# LOC101255205 3-oxoacyl-[acyl-carrier-protein] reductase, Solanum lycopersicum

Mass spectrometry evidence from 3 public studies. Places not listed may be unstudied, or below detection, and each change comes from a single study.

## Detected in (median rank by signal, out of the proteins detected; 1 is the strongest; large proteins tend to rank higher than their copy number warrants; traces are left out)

stamen; no. 910 of 2100 (1 study)
leaf; no. 1100 of 2100 (1 study)

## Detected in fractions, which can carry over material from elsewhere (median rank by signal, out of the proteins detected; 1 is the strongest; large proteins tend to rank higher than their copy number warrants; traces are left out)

phloem exudate; no. 520 of 1900 (1 study)